# Oxygen-dependent coproporphyrinogen-III oxidase (hemF) in Escherichia coli [P36553]

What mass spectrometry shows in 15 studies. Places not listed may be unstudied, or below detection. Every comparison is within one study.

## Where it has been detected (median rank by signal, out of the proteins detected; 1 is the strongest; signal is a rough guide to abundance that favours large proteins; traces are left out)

- cultured cells  rank 1300 of 2300 (12 studies, middle half 1100 to 1400)
- cultured cells (Escherichia coli with Escherichia virus T7)  rank 1600 of 2700 (1 study)
- biofilm  rank 1800 of 2500 (1 study)

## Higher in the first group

- Escherichia coli BW25113 cultures; ssrA deletion vs wild type, mid-log in LB: 1.6-fold (n=3)